# Hist1h2bq, Histone H2B in Rattus norvegicus [A0A8I6GIR1]

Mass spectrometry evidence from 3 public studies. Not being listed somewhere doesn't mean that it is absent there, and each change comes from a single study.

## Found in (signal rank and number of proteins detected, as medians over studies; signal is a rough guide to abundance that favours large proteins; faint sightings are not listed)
PC12 cells — rank 12 of 3600 (1 study)
INS-1E cells — rank 920 of 10000 (1 study)

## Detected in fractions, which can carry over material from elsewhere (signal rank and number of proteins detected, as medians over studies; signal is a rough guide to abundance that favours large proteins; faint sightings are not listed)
spleen, extracellular matrix extract — rank 13 of 480 (1 study)
INS-1E cells, nucleus — rank 520 of 9300 (1 study)
INS-1E cells, cytoplasm — rank 1200 of 6800 (1 study)
INS-1E cells, membranes — rank 1800 of 9300 (1 study)

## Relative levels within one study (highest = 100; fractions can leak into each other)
fractions of INS-1E cells: nucleus 100, whole 28, cytoplasm 26, membranes 11

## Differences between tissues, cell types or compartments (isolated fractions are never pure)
Rattus norvegicus INS-1E cells; membrane fraction vs total lysate: 3x lower (n=3)
Rattus norvegicus INS-1E cells; nucleus vs total lysate: 3x higher (n=3)